== ycdF (Glucose 1-dehydrogenase 2), Bacillus subtilis ==

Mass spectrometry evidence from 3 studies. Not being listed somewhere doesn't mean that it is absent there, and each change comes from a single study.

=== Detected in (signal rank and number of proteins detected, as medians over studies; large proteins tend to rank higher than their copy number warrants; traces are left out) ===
• cultured cells | rank 1000 of 2200 (1 study)
• pellicle biofilm | rank 1300 of 2500 (1 study)

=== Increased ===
• 3% ethanol (60 min) vs untreated [Bacillus subtilis PY79 wild-type cells]: 9.4× (n=3)
• 3% ethanol (60 min) vs untreated, in rsbRA/rsbS stop-codon strain [Bacillus subtilis PY79 cells with stop codons in rsbRA and rsbS and deletion of other stressosome components]: quantified only in Stop ethanol (n=3)
• 15 min at 54 °C vs before heat shock, wild type [Bacillus subtilis cultures grown in LB medium at 37 °C]: 3.5× (n=3)
• 30 min at 54 °C vs before heat shock, wild type [Bacillus subtilis cultures grown in LB medium at 37 °C]: 5.4× (n=3)
• 60 min at 54 °C vs before heat shock, wild type [Bacillus subtilis cultures grown in LB medium at 37 °C]: 3.9× (n=3)
• 30 min at 54 °C vs before heat shock, ymcA deletion [Bacillus subtilis cultures grown in LB medium at 37 °C]: 5.5× (n=3)
• 60 min at 54 °C vs before heat shock, ymcA deletion [Bacillus subtilis cultures grown in LB medium at 37 °C]: 4.5× (n=3)
• transition phase vs late exponential phase, wild type [Bacillus subtilis 168 cells grown in LB]: 2.2× (n=4)
• transition phase vs late exponential phase, ymcA deletion [Bacillus subtilis 168 cells grown in LB]: quantified only in ΔymcA transition (n=4)
• transition phase vs late exponential phase, (p)ppGpp0 mutant [Bacillus subtilis 168 cells grown in LB]: 4.4× (n=4)
• transition phase vs late exponential phase, (p)ppGpp0 ymcA double mutant [Bacillus subtilis 168 cells grown in LB]: quantified only in ppGpp0 ΔymcA transition (n=4)

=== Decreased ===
• 20 h vs 8 h of biofilm growth [pellicle biofilm of Bacillus subtilis NCIB 3610]: 17× (n=3)
• 32 h vs 8 h of biofilm growth [pellicle biofilm of Bacillus subtilis NCIB 3610]: 12× (n=3)